== RPM2, Ribonuclease P protein component, mitochondrial, Saccharomyces cerevisiae ==

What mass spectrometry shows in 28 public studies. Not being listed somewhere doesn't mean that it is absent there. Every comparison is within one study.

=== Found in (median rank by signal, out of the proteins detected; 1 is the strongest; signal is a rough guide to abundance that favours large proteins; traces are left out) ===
  cultured cells — rank 2100 of 3800 (16 studies, middle half 1800 to 2600)

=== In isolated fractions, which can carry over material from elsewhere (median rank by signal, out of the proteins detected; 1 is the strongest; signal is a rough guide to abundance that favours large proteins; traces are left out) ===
  cultured cells, mitochondria — rank 240 of 1200 (2 studies, 190 to 290)
  cultured cells, chromatin — rank 1100 of 4600 (1 study)

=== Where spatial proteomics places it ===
  mitochondrion — yeast cells

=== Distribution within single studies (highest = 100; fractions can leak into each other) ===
  fractions of cultured cells: 3,000 g pellet 100, 1,000 g pellet 72, 6,000 g pellet 20, 12,000 g pellet 5, down to 24,000 g pellet 3

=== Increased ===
  wild-type Saccharomyces cerevisiae cells grown in SCD medium | rpn4 deletion vs wild type, both untreated | 1.7-fold (n=4)
  insoluble pellet fraction of Saccharomyces cerevisiae cultures | 37 °C for 30 min vs 25 °C | 14-fold (n=3)
  Saccharomyces cerevisiae cells | 42 °C for 60 min vs 25 °C, Hsf1-depleted Msn2/4-deleted cells | 1.8-fold (n=3)
  Saccharomyces cerevisiae cells | ethanol vs glucose as carbon source, wild type | 2.5-fold (n=4)

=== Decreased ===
  wild-type Saccharomyces cerevisiae cells grown in SCD medium | tunicamycin (4 h) vs untreated, in rpn4 deletion cells | 1.5-fold (n=4)
  Saccharomyces cerevisiae cells | 2 h recovery vs YPE growth, wild type | 1.6-fold (n=3)
  Saccharomyces cerevisiae BY4741 yeast cells | spe1 deletion vs wild type, both under 6 h nitrogen starvation | quantified only in wild type (n=4)
  clarified lysate of Saccharomyces cerevisiae BY4742 cells from log-phase culture | desiccated and rehydrated soluble fraction vs total lysate | 2-fold (n=3)
  mitochondria isolated from Saccharomyces cerevisiae YPH499 cells | 37 °C vs 23 °C in wild type | 1.5-fold (n=4)

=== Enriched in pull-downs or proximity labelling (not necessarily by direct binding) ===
  TAP-tag purifications from Saccharomyces cerevisiae cells vs total protein extract of Saccharomyces cerevisiae cells | Dhh1-TAP pull-down vs total extract | quantified only in Dhh1 pull-down (n=3)
  Xrn1-TAP affinity purifications from Saccharomyces cerevisiae (BY4741 background) vs total cell extracts of Saccharomyces cerevisiae Xrn1-TAP strain (BY4741 background) | Xrn1-TAP eluate vs total cell extract, post-diauxic shift | quantified only in Xrn1-TAP eluate (n=3)
  GFP-trap pull-downs from Saccharomyces cerevisiae W303 cells | Mcm4-GFP pull-down vs untagged control, both untreated | quantified only in Mcm4-GFP, untreated (n=4)

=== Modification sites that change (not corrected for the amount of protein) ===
  S154 phosphorylation (Q02773): Saccharomyces cerevisiae wild-type cells grown in synthetic dextrose complete medium | nitrogen starvation vs exponential growth, wild type | 9-fold lower (n=6)